pepF (Oligoendopeptidase F), Rhizobium favelukesii

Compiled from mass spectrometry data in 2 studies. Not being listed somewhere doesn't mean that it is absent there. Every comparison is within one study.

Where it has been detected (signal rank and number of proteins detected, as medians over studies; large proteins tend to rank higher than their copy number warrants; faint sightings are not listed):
cultured cells  #660 of 3300 (1 study)

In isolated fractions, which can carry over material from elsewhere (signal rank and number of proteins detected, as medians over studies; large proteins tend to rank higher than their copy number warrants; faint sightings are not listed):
cultured cells, cytosol  #210 of 1800 (1 study)
cultured cells, membranes  #820 of 2800 (1 study)